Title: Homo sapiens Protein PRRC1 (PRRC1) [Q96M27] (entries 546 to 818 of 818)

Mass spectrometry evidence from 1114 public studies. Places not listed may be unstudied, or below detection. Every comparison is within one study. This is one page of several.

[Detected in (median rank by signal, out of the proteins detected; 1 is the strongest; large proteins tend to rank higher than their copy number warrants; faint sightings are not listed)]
• HPNE cells [rank 2400 of 4900 (1 study)]
• Mono-Mac-6 cells [rank 2700 of 6000 (1 study)]
• JHOC-5 cells [rank 2900 of 6900 (2 studies, 2400 to 3400)]
• H226 cells [rank 1900 of 3100 (1 study)]
• PLB-985 cells [rank 2700 of 5900 (1 study)]
• oral squamous cell carcinoma [rank 2300 of 4600 (1 study)]
• colon organoids [rank 2000 of 3300 (3 studies, 1200 to 2600)]
• ABC-1 cells [rank 2000 of 3300 (1 study)]
• iPSC-derived podocytes [rank 2000 of 3400 (1 study)]
• bone marrow stromal stem cells [rank 2100 of 3700 (1 study)]
• adipocytes [rank 2100 of 3700 (2 studies, 1200 to 3100)]
• neutrophils [rank 2000 of 3100 (4 studies, 660 to 2200)]
• SD-1 cells [rank 2600 of 5700 (1 study)]
• myocardium [rank 2700 of 6000 (1 study)]
• metastatic pancreatic ductal adenocarcinoma tumor [rank 2900 of 7000 (1 study)]
• skin mast cells [rank 1900 of 2900 (1 study)]
• femoral artery [rank 2100 of 3600 (1 study)]
• chronic lymphocytic leukemia cells [rank 2100 of 3400 (2 studies, 1800 to 2300)]
• cortical organoids [rank 2500 of 4900 (4 studies, 1300 to 3600)]
• T2 cells [rank 2400 of 4700 (1 study)]
• Caki-2 cells [rank 2000 of 3300 (1 study)]
• melanoma tumor [rank 1900 of 2700 (1 study)]
• heart [rank 2400 of 4300 (2 studies, 2200 to 2500)]
• CD8+ T cells [rank 1900 of 2800 (2 studies, 1800 to 2000)]
• iPSC-derived neurons [rank 3000 of 6800 (6 studies, 1400 to 4300)]
• KYSE-270 cells [rank 3300 of 8300 (1 study)]
• NCI-H292 cells [rank 2800 of 6000 (1 study)]
• MM6 cells [rank 2800 of 5900 (1 study)]
• H9 embryonic stem cells [rank 2400 of 4600 (1 study)]
• KM12L4a cells [rank 2700 of 5600 (1 study)]
• GP2d cells [rank 2900 of 6200 (1 study)]
• internal thoracic artery endothelial cells [rank 2000 of 3000 (1 study)]
• AGS cells [rank 2700 of 5300 (3 studies, 1900 to 2800)]
• monocytes (Homo sapiens with Zika virus) [rank 2000 of 2800 (1 study)]
• H4 neuroglioma cells [rank 2200 of 3500 (1 study)]
• thymus [rank 2000 of 3100 (1 study)]
• P12-ICHIKAWA cells [rank 2100 of 3300 (1 study)]
• KMS-34 cells [rank 2500 of 4700 (1 study)]
• CD34+ hematopoietic stem/progenitor cells [rank 3100 of 7000 (1 study)]
• OCI-AML3 cells [rank 2400 of 4100 (3 studies, 700 to 2800)]
• D283 Med cells [rank 3600 of 9600 (1 study)]
• OCI-Ly1 cells [rank 3300 of 7900 (1 study)]
• HUVEC-CS cells [rank 2800 of 5900 (1 study)]
• HEK293A cells [rank 2400 of 4400 (1 study)]
• CuFi-5 cells [rank 2200 of 3700 (1 study)]
• urothelial tumor cells [rank 2300 of 3700 (1 study)]
• high-grade glioma [rank 2500 of 4600 (1 study)]
• SNU-423 cells [rank 3000 of 6600 (1 study)]
• Hep3B2.1-7 cells [rank 3000 of 6600 (1 study)]
• pleura [rank 2800 of 5500 (1 study)]
• kidney organoids [rank 2300 of 3800 (2 studies, 2200 to 2400)]
• KARPAS-45 cells [rank 2200 of 3400 (1 study)]
• A549-ACE2 cells (Homo sapiens with Severe acute respiratory syndrome-related coronavirus) [rank 2800 of 5700 (1 study)]
• RS4;11 cells [rank 2900 of 5800 (1 study)]
• blood neutrophils [rank 2400 of 4000 (6 studies, 1300 to 3400)]
• CD8+ CAR-T cells [rank 3000 of 6400 (1 study)]
• spleen [rank 2200 of 3200 (1 study)]
• CCRF-CEM cells [rank 2300 of 3600 (1 study)]
• PL-21 cells [rank 2900 of 5700 (1 study)]
• RH36 cells [rank 2500 of 4300 (1 study)]
• anterior lens capsule [rank 2800 of 5500 (1 study)]
• kidney [rank 2200 of 3200 (5 studies, 1500 to 3000)]
• NCI-H660 cells [rank 3800 of 9500 (1 study)]
• SCC-25 cells [rank 2200 of 3300 (1 study)]
• MUTZ-3 cells [rank 2500 of 4200 (1 study)]
• 3D bone model [rank 2300 of 3300 (1 study)]
• intermediate monocytes [rank 2500 of 4100 (1 study)]
• kidney tubules [rank 2800 of 5000 (1 study)]
• SET-2 cells [rank 3000 of 5900 (1 study)]
• SK-N-BE(2) cells (Homo sapiens with Human alphaherpesvirus 3) [rank 3000 of 5600 (1 study)]
• acute myeloid leukemia cells [rank 2600 of 4300 (1 study)]
• sperm [rank 2800 of 5000 (3 studies, 1500 to 3600)]
• ML-2 cells [rank 3100 of 5800 (1 study)]
• HEL92.1.7 cells [rank 3100 of 5800 (1 study)]
• MEL202 R625G-DEG cells [rank 3600 of 7900 (1 study)]
• UT-7 cells [rank 3100 of 5900 (1 study)]
• HSB-2 cells [rank 2300 of 3300 (1 study)]
• LM2 cells [rank 3500 of 7400 (1 study)]
• TEX cells [rank 3300 of 6800 (1 study)]
• CaOV3 cells [rank 2900 of 5000 (1 study)]
• MEG-01 cells [rank 3500 of 7300 (2 studies, 2600 to 4300)]
• A549 cells (Homo sapiens with Influenza B virus) [rank 3000 of 5300 (1 study)]
• right atrium [rank 3000 of 5200 (2 studies, 2600 to 3300)]
• iPSC-derived cardiac cells [rank 3400 of 6800 (1 study)]
• left ventricle [rank 3300 of 6200 (3 studies, 3000 to 3300)]
• interventricular septum [rank 3100 of 5400 (1 study)]
• HL-60 cells [rank 3200 of 5700 (3 studies, 3000 to 3500)]
• RPTEC/TERT1 cells [rank 2700 of 4000 (1 study)]
• KM12 cells [rank 3500 of 6700 (1 study)]
• IGROV1 cells [rank 3100 of 5200 (1 study)]
• HFF cells infected with parasites (Toxoplasma gondii with Homo sapiens) [rank 2700 of 4000 (1 study)]
• tonsil [rank 3000 of 5000 (1 study)]
• skull bone marrow [rank 2900 of 4300 (1 study)]
• NT2-D1 cells [rank 3100 of 4800 (1 study)]
• brain microvascular endothelial cells [rank 3200 of 5300 (3 studies, 3100 to 3600)]
• left atrium [rank 3300 of 5300 (1 study)]
• H460 cells [rank 3100 of 4800 (2 studies, 1700 to 4600)]
• NCI-H929 cells [rank 4200 of 8500 (1 study)]
• telencephalic organoids [rank 3500 of 5900 (1 study)]
• MDA-MB-231-LM2 cells [rank 3400 of 5600 (1 study)]
• KG-1 cells [rank 3700 of 6000 (1 study)]
• JJN-3 cells [rank 4400 of 8400 (1 study)]
• KG-1a cells [rank 3700 of 6000 (1 study)]
• NB4 cells [rank 3700 of 6000 (1 study)]
• pelvis [rank 3600 of 5400 (1 study)]
• HCCLM3 cells [rank 3800 of 5800 (1 study)]
• white matter [rank 4700 of 6900 (1 study)]
• prefrontal cortex [rank 5200 of 8500 (1 study)]
• KBM-7 cells [rank 4900 of 7500 (1 study)]
• mammary xenograft tumor (Homo sapiens with Mus musculus) [rank 5600 of 8300 (1 study)]

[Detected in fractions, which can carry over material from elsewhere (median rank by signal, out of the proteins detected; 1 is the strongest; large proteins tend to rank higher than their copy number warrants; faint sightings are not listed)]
• IMR-90 cells, soluble fraction [rank 430 of 7100 (1 study)]
• rhabdomyosarcoma cells, membranes [rank 400 of 4500 (1 study)]
• P493-6 cells, membranes [rank 380 of 2700 (1 study)]
• Jurkat cells, extracellular vesicles [rank 450 of 3600 (1 study)]
• engineered vascular tissue, soluble extract [rank 820 of 8100 (1 study)]
• HEK293F cells, microsomes [rank 540 of 3500 (1 study)]
• HEK293T cells, gel filtration complex fractions [rank 400 of 1500 (1 study)]
• HEK293F cells, cytosol [rank 560 of 2900 (1 study)]
• liver, microsomes [rank 720 of 3800 (1 study)]
• HEK293F cells, cytoplasm [rank 980 of 5700 (1 study)]
• BEAS-2B cells, cytoplasm [rank 880 of 3800 (1 study)]
• engineered vascular tissue, ECM-enriched extract (guanidine) [rank 1300 of 7800 (1 study)]
• Huh7 cells, cytoplasm [rank 1100 of 5700 (1 study)]
• fibroblasts, organelles (Homo sapiens with Murine respirovirus) [rank 1200 of 6700 (1 study)]
• A549 cells, early endosomes (Homo sapiens with Influenza A virus) [rank 1300 of 7400 (1 study)]
• foreskin fibroblasts, cytoplasm [rank 1200 of 5900 (1 study)]
• fibroblasts, organelles [rank 1300 of 6700 (1 study)]
• MDA-MB-231 cells, cytosol [rank 1000 of 4200 (1 study)]
• HEK293T cells, microsomes [rank 1200 of 5600 (1 study)]
• PC-3 cells, membranes [rank 1200 of 4600 (1 study)]
• fibroblasts, cytosol [rank 1700 of 6100 (1 study)]
• fibroblasts, cytosol (Homo sapiens with Murine respirovirus) [rank 1800 of 5900 (1 study)]

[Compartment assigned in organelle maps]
• cytosol, including cytoskeleton [HCC827 cells, U251 cells]
• cytosol [U2OS cells, NCI-H2009 cells]

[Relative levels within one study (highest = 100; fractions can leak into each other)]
• SUM185PE cells 100, MDA-MB-453 cells 69, HCC2157 cells 64, HCC1937 cells 59, down to HCC1599 cells 42
• hepatocytes 100, liver sinusoidal endothelial cells 51, hepatic stellate cells 35, Kupffer cells 22
• ME-1 cells 100, MV4-11 cells 65, SKM-1 cells 63, EOL-1 cells 63, down to NB4 cells 22
• COR-L24 cells 100, TT cells 76, SU.86.86 cells 59, KYSE-270 cells 38
• SK-N-AS cells 100, Jurkat cells 87, HEK293T cells 63, CAL-33 cells 48
• RPE1 cells 100, U2OS cells 80, HCT116 cells 58, HEK293T cells 57
• SNU-387 cells 100, SNU-182 cells 86, HLE cells 62, PLC/PRF/5 cells 59, down to Hep3B cells 26
• MCF7 cells 100, SK-MEL-2 cells 83, LPS141 cells 80, BLM cells 74, down to Jurkat cells 44
• SW1990 cells 100, HPAC cells 81, AsPC-1 cells 75, Panc 10.05 cells 73, down to MIA PaCa-2 cells 37
• SNU-387 cells 100, SNU-182 cells 87, HLE cells 64, PLC/PRF/5 cells 59, down to Hep3B cells 27
• OVSAHO cells 100, CaOV3 cells 65, SK-OV-3 cells 63, IGROV1 cells 54, down to KURAMOCHI cells 20
• fractions of neural stem cells: cytosol 100, whole 88, nucleus 16
• BT-549 cells 100, MCF10A cells 49, MDA-MB-231 cells 47
• fractions of HEK293T cells: microsomes 100, REEP5-positive ER membrane vesicles 61, whole 39
• fractions of HEK293T cells: microsomes 100, SEC61b-positive ER membrane vesicles 56, whole 46
• fractions of MDA-MB-231 cells: large extracellular vesicles 100, small extracellular vesicles 61, blebbisomes 59, motile vesicles 28

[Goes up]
• human 22Rv1 prostate cancer cells | PeS-9 (4 µM, 48 h) vs DMSO vehicle | 1.8× (n=3)
• human A673 Ewing sarcoma cells with doxycycline-inducible EWSR1-FLI1 shRNA | doxycycline-induced EWSR1-FLI1 knockdown vs untreated | 1.5× (n=3)
• surgically resected breast tissue from patients with triple-negative breast cancer | triple-negative breast tumor vs matched adjacent non-tumor tissue | 2× (n=9)
• human BT-549 breast cancer cells vs human MCF-10A breast epithelial cells | BT-549 triple-negative breast cancer cells vs non-tumorigenic MCF-10A cells | 2× (n=9)
• engineered cardiac microtissues from human embryonic stem cell-derived cardiomyocytes and fibroblasts | hESC-macrophage engraftment vs no macrophages, day 3 | 1.6× (n=7)
• human CRL-1620 brain cancer cells | Plasmax vs DMEM culture medium | quantified only in Plasmax (n=3)
• human CRL-1620 brain cancer cells | Plasmax vs EMEM culture medium | quantified only in Plasmax (n=3)
• esophageal biopsies from humans | Barrett's esophagus vs normal esophagus | 1.9× (n=5)
• human HCC827 lung adenocarcinoma cells | gefitinib-resistant HCC827/GR vs parental HCC827 | 1.8× (n=3)
• human HEK293T cells | chronic heat stress 39 °C for 4 days vs 37 °C, Hsp90α knockout | 1.8× (n=3)
• CD34-positive hematopoietic stem cells from mobilized peripheral blood of healthy donors, expanded in vitro | 14 days on 2D polystyrene vs day 0 | 2.2× (n=4)
• CD34-positive hematopoietic stem cells from mobilized peripheral blood of healthy donors, expanded in vitro | 14 days on 3D PDMS scaffolds vs day 0 | 2.1× (n=4)
• human induced pluripotent stem cells undergoing hepatogenic differentiation | day 12 of hepatogenic differentiation vs day 0 undifferentiated | 2.1× (n=4)
• human induced pluripotent stem cells undergoing hepatogenic differentiation | day 12 of HC3X differentiation vs day 0 undifferentiated | 2.7× (n=4)
• human induced pluripotent stem cells undergoing hepatogenic differentiation | day 20 of HC3X differentiation vs day 0 undifferentiated | 2.5× (n=4)
• human HL-60 acute myeloid leukemia cells | venetoclax-azacitidine resistant subline vs parental | 2.3× (n=4)
• human HT29 colorectal cancer cells | PHD2 and GSTP1 double knockout vs control | 1.6× (n=3)
• secretome (conditioned medium) of human Huh-7 cells | 5 uM alpha-amanitin (24 h) vs DMSO control | 1.4× (n=2)
• human Huh7.5 hepatoma cells transduced with lentivirus | Zika virus infection vs mock, in empty-vector control cells | 1.7× (n=4)
• human Huh7.5 hepatoma cells transduced with lentivirus | dengue virus 2 infection vs mock, in empty-vector control cells | 1.5× (n=5)
• induced hepatocytes differentiated from human iPSCs in culture vs human induced pluripotent stem cells | induced hepatocytes vs iPSCs, both control | 2.8× (n=5)
• infrarenal abdominal aorta tissue from human adults | aneurysm tissue without thrombus vs control aorta | 2× (n=5)
• human iPSC-derived endothelial cells vs human induced pluripotent stem cells | iPSC-derived endothelial cells (day 21) vs undifferentiated iPSCs | 2.1× (n=3)
• human induced pluripotent stem cells differentiated into keratinocytes in culture | day 17 of differentiation vs day 0 | 1.8× (n=5)
• human Ff-I01 iPSCs differentiated into hepatocyte-like cells in 2D culture | day 11 of differentiation vs day 0 iPSCs | 1.6× (n=3)
• human Ff-I01 iPSCs differentiated into hepatocyte-like cells in 2D culture | day 13 of differentiation vs day 0 iPSCs | 2.6× (n=3)
• human Ff-I01 iPSCs differentiated into hepatocyte-like cells in 2D culture | day 17 of differentiation vs day 0 iPSCs | 3.4× (n=2)
• human Ff-I01 iPSCs differentiated into hepatocyte-like cells in 2D culture | day 21 of differentiation vs day 0 iPSCs | 4.4× (n=3)
• human Jurkat T cells | activation for 6 h vs unstimulated | 1.9× (n=3)
• human Jurkat T cells | activation for 18 h vs unstimulated | 1.8× (n=3)
• human K562 cells stably transduced with a lentiviral vector | LIN28A overexpression vs empty vector | 1.4× (n=3)
• human LNCaP cells grown in charcoal-stripped serum medium | 10 nM R1881 vs ethanol vehicle | 1.7× (n=3)
• human MCF10A cells | TGF-β1 (10 days) vs untreated | 2.5× (n=2)
• human MDA-MB-231 breast cancer cells | palbociclib (7 days) vs DMSO, serum-free medium for the last 24 h | 1.3× (n=3)
• WHO grade I meningioma tumour tissue from patients | formalin-fixed paraffin-embedded vs fresh frozen preservation | 1.8× (n=8)
• human MHH-ES-1 Ewing sarcoma cells with doxycycline-inducible EWSR1-FLI1 shRNA | doxycycline-induced EWSR1-FLI1 knockdown vs untreated | 1.7× (n=3)
• human OMM2.5 uveal melanoma cells expressing Cas9 with a doxycycline-inducible CDS2 sgRNA | doxycycline-induced CDS2 knockout vs DMSO vehicle | 1.4× (n=3)
• human pancreatic ductal adenocarcinoma cells | JWJ-01-306 (5 days) vs DMSO | 2.4× (n=3)
• human pancreatic ductal adenocarcinoma cells | sotorasib plus JWJ-01-306 vs sotorasib alone (5 days) | 2× (n=3)
• pancreatic cells differentiated in vitro from human embryonic stem cell line HUES8 | day 59 duct-like organoids vs day 13 pancreatic progenitors | 1.6× (n=3)
• in vitro differentiated human SGBS adipocytes | 10 µM TBBPA vs DMSO (4 days) | 1.5× (n=4)
• in vitro differentiated human SGBS adipocytes | 10 µM TBBPA vs DMSO (8 days) | 2.3× (n=4)
• in vitro differentiated human SGBS adipocytes | 10 µM TCBPA vs DMSO (8 days) | 1.9× (n=4)
• human SK-MEL-2 melanoma cells | CDS2 knockout vs control sgRNA | 2× (n=4)
• human U-2 OS osteosarcoma cells | CPSF6 knockdown vs non-silencing control, both at 32 °C | 1.5× (n=4)

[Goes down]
• human A1847 ovarian cancer cells | dBET6-resistant vs parental | 2.5× (n=4)
• extracellular vesicles isolated from human amniotic fluid | term vs second trimester gestation | 2.2× (n=6)
• primary B cells isolated from human peripheral blood and cultured | EBV infection (2 days) vs uninfected | 1.4× (n=3)
• primary B cells isolated from human peripheral blood and cultured | EBV infection (4 days) vs uninfected | 1.7× (n=3)
• primary B cells isolated from human peripheral blood and cultured | EBV infection (7 days) vs uninfected | 1.7× (n=3)
• primary B cells isolated from human peripheral blood and cultured | EBV infection (14 days) vs uninfected | 1.4× (n=3)
• cortical neurons differentiated from human induced pluripotent stem cells vs neural progenitor cells differentiated from human induced pluripotent stem cells | neurons vs neural progenitor cells | 1.5× (n=6)
• 10-week cortical organoids differentiated from human induced pluripotent stem cells vs human induced pluripotent stem cells (UCLiOO017-A-1 line) | cortical organoids (IDMA medium) vs undifferentiated iPSCs | 2.4× (n=3)
• 10-week cortical organoids differentiated from human induced pluripotent stem cells vs human induced pluripotent stem cells (UCLiOO017-A-1 line) | cortical organoids (BrainPhys medium) vs undifferentiated iPSCs | 5.2× (n=3)
• normal human dermal fibroblasts cultured in vitro | conversion into adipocyte-like cells vs non-converted fibroblasts | 2× (n=6)
• human HCT116 colorectal cancer cells | CSC-enriched spheroids in serum-free 3D culture vs adherent parental cells in serum-containing medium | 17× (n=3)
• human imBMEP-A immortalized bone marrow erythroid progenitor cells | day 7 vs day 0 of differentiation | 2× (n=8)
• H9 human embryonic stem cells differentiating into induced neurons by NGN2 induction | day 4 vs day 0 of neuronal differentiation | 1.4× (n=2)
• H9 human embryonic stem cells differentiating into induced neurons by NGN2 induction | day 6 vs day 0 of neuronal differentiation | 1.5× (n=2)
• H9 human embryonic stem cells differentiating into induced neurons by NGN2 induction | day 8 vs day 0 of neuronal differentiation | 1.3× (n=2)
• H9 human embryonic stem cells differentiating into induced neurons by NGN2 induction | day 10 vs day 0 of neuronal differentiation | 1.5× (n=2)
• H9 human embryonic stem cells differentiating into induced neurons by NGN2 induction | day 12 vs day 0 of neuronal differentiation | 1.7× (n=2)
• human iPSC-derived NGN2-induced glial-free excitatory neurons (igNeurons) differentiated from iPSCs | day 40 neurons vs undifferentiated iPSCs | 2.3× (n=3)
• human iPSC-derived cells carrying doxycycline-inducible NGN2, cultured feeder-free | day 14 of neuronal induction vs undifferentiated iPSCs | 2.1× (n=3)
• human induced pluripotent stem cells 201B7 vs human dermal fibroblasts HDF1388 in culture | iPSC 201B7 vs parental dermal fibroblasts | 1.6× (n=3)
• human KOLF2.1J iPSCs differentiated into neurons in culture | day 7 of neuronal differentiation vs undifferentiated iPSCs | 2.3× (n=5)
• human KOLF2.1J iPSCs differentiated into neurons in culture | day 10 of neuronal differentiation vs undifferentiated iPSCs | 2.3× (n=5)
• human KOLF2.1J iPSCs differentiated into neurons in culture | day 14 of neuronal differentiation vs undifferentiated iPSCs | 3× (n=5)
• human KOLF2.1J iPSCs differentiated into neurons in culture | day 21 of neuronal differentiation vs undifferentiated iPSCs | 3.3× (n=5)
• human KOLF2.1J iPSCs differentiated into neurons in culture | day 28 of neuronal differentiation vs undifferentiated iPSCs | 4× (n=5)
• human NGN3-inducible iPSC-derived neurons (NGN3m line) differentiated in culture | day 5 vs day 0 of doxycycline-induced NGN3 differentiation | 1.7× (n=3)
• primary non-small cell lung tumours from patients | squamous cell carcinoma vs adenocarcinoma | 1.7× (n=24)
• formalin-fixed paraffin-embedded pancreas tissue from people | pancreatoblastoma vs normal | 2.2× (n=9)
• formalin-fixed paraffin-embedded pancreas tissue from people | pancreatic ductal adenocarcinoma vs normal | 1.8× (n=9)
• human ReNcell neural stem cells differentiated into neurons | day 8 vs day 0 of neuronal induction, 2D culture | 1.4× (n=2)
• human ReNcell neural stem cells differentiated into neurons | day 18 vs day 0 of neuronal induction, 2D culture | 1.3× (n=2)
• human ReNcell neural stem cells differentiated into neurons | day 3 vs day 0 of neuronal induction, 3D culture | 1.5× (n=2)
• human ReNcell neural stem cells differentiated into neurons | day 8 vs day 0 of neuronal induction, 3D culture | 1.9× (n=2)
• human ReNcell neural stem cells differentiated into neurons | day 18 vs day 0 of neuronal induction, 3D culture | 1.9× (n=2)
• single human RKO cells | fixed for 20 min (0.1) vs fresh | 2.2× (n=17)
• single human RKO cells | fixed for 20 min (0.3) vs fresh | 2.1× (n=17)
• human SKOV3-IP1 ovarian cancer cells | 500 nM decitabine vs untreated | 1.7× (n=3)

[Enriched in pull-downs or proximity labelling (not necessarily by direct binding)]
• streptavidin pull-downs of biotinylated proteins from human cells expressing TurboID constructs | TurboID-KCNK3 pull-down vs YFP or empty-vector control | quantified only in TurboID-KCNK3 (n=4)
• anti-HA pull-downs from human cultured cells arrested in mitosis with nocodazole and treated with BI-2536 | PLK1-3HA pull-down vs control pull-down | 27× (n=6)
• streptavidin pull-downs of biotinylated proteins from human HEK293 cells | APEX2-CFTR WT pull-down vs non-transfected cells | quantified only in APEX2-CFTR WT (n=3)
• GlcNAz click-chemistry pull-downs from human HEK293T cells | GlcNAz labeling vs no GlcNAz | 32× (n=3)
• human 293T cells expressing APEX2 alone or APEX2-tagged ER exit site components | APEX2-SEC23B vs APEX2 alone, in parental cells | quantified only in PAR SEC23B (n=4)
• human 293T cells expressing APEX2 alone or APEX2-tagged ER exit site components | APEX2-SEC24A vs APEX2 alone, in parental cells | quantified only in PAR SEC24A (n=4)
• human 293T cells expressing APEX2 alone or APEX2-tagged ER exit site components | APEX2-SEC31A vs APEX2 alone, in parental cells | quantified only in PAR SEC31A (n=4)
• human 293T cells expressing APEX2 alone or APEX2-tagged ER exit site components | APEX2-SEC23B vs APEX2 alone, in TECPR2 mutant cells | quantified only in MUT SEC23B (n=4); this study has 2 more such comparisons
• streptavidin pull-downs of biotinylated proteins from human Jurkat T cells | Kv1.3-TurboID fusion pull-down vs non-TurboID control pull-down | quantified only in Kv1.3-TurboID (n=3)
• streptavidin pull-downs of newly synthesized extracellular matrix proteins from human NCI-H358 lung carcinoma cells grown in decellularized rat lung scaffolds | Ac4GalNAz-labelled pull-down vs vehicle (DMSO) pull-down | quantified only in scaffold Ac4GalNAz (n=3)
• streptavidin pull-downs from human cells with doxycycline-induced NRAS Q61R expression after 14 days of senescence induction | 673A-Ald probe pull-down vs DMSO no-probe control | quantified only in 673A-Ald probe (n=4)
• streptavidin pull-downs of biotinylated proteins from human umbilical vein endothelial cells (HUVEC) | Rab3b-APEX2 pull-down vs NES-APEX2 pull-down | 2.6× (n=3)

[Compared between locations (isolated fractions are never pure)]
• Homo sapiens A549 cells | late vs early endosomes, infected without amphotericin B | 2.3× lower (n=3)
• Homo sapiens CD4+ T cells | nucleus vs cytosol, resting cells | 3.3× lower (n=3)
• Homo sapiens CD4+ T cells | membrane/organelle fraction vs cytosol, resting cells | 1.7× lower (n=3)
• Homo sapiens | cultured fibroblasts vs cultured keratinocytes | 2.1× higher (n=5)
• Homo sapiens | fibroblasts vs iPSCs | 1.4× higher (n=3)
• Homo sapiens | foreskin fibroblasts vs H9 embryonic stem cells | 1.6× higher (n=3)
• Homo sapiens | foreskin fibroblasts vs HS980 embryonic stem cells | 1.4× higher (n=3)
• Homo sapiens foreskin fibroblasts | nuclear vs cytoplasmic fraction, mock-infected | 4.5× lower (n=3)
• Homo sapiens HBMEC/ciB cells | plasma membrane vs crude membrane in HBMEC/ciB cells | 2.9× lower (n=3)
• Homo sapiens HEK293F cells | nuclear fraction vs cytoplasmic fraction | 7.5× lower (n=4)
• human HEK293T cells expressing cleavable epitope-tagged REEP5 | microsomes vs cell lysate | 2.4× higher (n=3)
• human HEK293T cells expressing cleavable epitope-tagged SEC61b | microsomes vs cell lysate | 2.1× higher (n=3)
• Homo sapiens | hepatic stellate cells vs hepatocytes | 2.7× lower (n=3)
• Homo sapiens | hiPS cells vs HEK293 cells, both carrying inducible KRAB-dCas9 | 2.3× higher (n=3)
• Homo sapiens | KURAMOCHI vs OVSAHO cells | 4.9× lower (n=6)
• Homo sapiens | KURAMOCHI vs CAOV3 cells | 3.3× lower (n=6)
• Homo sapiens | liver sinusoidal endothelial cells vs hepatocytes | 1.9× lower (n=3)
• Homo sapiens | MCF-7 vs HEK293 cells | 1.9× higher (n=3)
• human neural stem cells | nucleus vs whole cell input | 5× lower (n=4)
• human neural stem cells | nucleus vs cytosol | 5.8× lower (n=4)
• Homo sapiens | hSYN1::dTomato+ neurons vs SOX2::EGFP+ progenitors at day 60 | 1.3× higher (n=3)
• Homo sapiens | RKO cells vs iPSCs | 1.6× lower (n=3)
• Homo sapiens | subacromial bursa vs supraspinatus tendon | 1.4× lower (n=7)

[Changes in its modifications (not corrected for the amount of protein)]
• S209 phosphorylation (Q96M27): human retinal pigment epithelial cells | USP7 inhibitor (2 h) vs untreated | 1.9× higher (n=3)
• S209 phosphorylation (Q96M27): human retinal pigment epithelial cells | USP7 inhibitor (4 h) vs untreated | 2.3× higher (n=2)
• S209 phosphorylation (Q96M27): human retinal pigment epithelial cells | okadaic acid vs untreated | 27× higher (n=3)
• S239 phosphorylation (Q96M27): human BT-474 cells | 10% serum (10 min) vs untreated | 9.7× lower (n=4)
• S239 phosphorylation (Q96M27): human DLD-1 cells | 10% serum (10 min) vs untreated | 20× lower (n=4)
• S254 phosphorylation (Q96M27): human BL-2 Burkitt lymphoma cells | 30 min anti-IgM stimulation vs unstimulated, both with DMSO solvent | 2.1× higher (n=2)